**yegR Uncharacterized protein YegR, Escherichia coli**

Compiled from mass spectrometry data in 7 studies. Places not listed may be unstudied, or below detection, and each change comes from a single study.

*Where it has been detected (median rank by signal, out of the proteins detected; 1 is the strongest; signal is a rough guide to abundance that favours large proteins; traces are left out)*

* cultured cells — rank 1400 of 2200 (1 study)

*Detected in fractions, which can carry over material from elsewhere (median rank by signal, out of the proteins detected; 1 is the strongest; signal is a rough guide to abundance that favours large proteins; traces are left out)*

* cultured cells, membranes — rank 340 of 1300 (1 study)

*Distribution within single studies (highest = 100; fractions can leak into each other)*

* fractions of cultured cells: membrane vesicles 100, membrane vesicles, gradient fraction 10 95, membrane vesicles, gradient fraction 8 94, membrane vesicles, gradient fraction 11 70, down to membrane vesicles, gradient fraction 2 9

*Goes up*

* editing-deficient IleRS vs wild-type IleRS, both with clpB deletion and valine added — Escherichia coli K-12 cells — quantified only in ed dclpB Val (n=4)
* valine added vs no addition, editing-deficient IleRS with clpB deletion — Escherichia coli K-12 cells — 4.4x (n=4)
* valine added vs no addition, editing-deficient IleRS — Escherichia coli K-12 cells — 5.7x (n=4)
* EPEC-1 TirAA infection (2 h) vs uninfected — human SNU-C5 colorectal cancer cells — 37x (n=2)

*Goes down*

* hfq deletion vs wild type — Escherichia coli K-12 MG1655 cells grown in Gutnick minimal medium and nitrogen-starved for 24 h — 1.3x (n=3)
* nitroxoline-resistant mutant M7 vs wild type — Escherichia coli ATCC 25922 grown to early stationary phase in Mueller-Hinton broth — quantified only in wild type (n=4)
* lon E240K suppressor vs rnpA49 parent, both at 30 C — Escherichia coli K-12 MG1655 cultures — 1.6x (n=2)
* lon E240K suppressor vs rnpA49 parent, both at 40 C — Escherichia coli K-12 MG1655 cultures — 1.6x (n=2)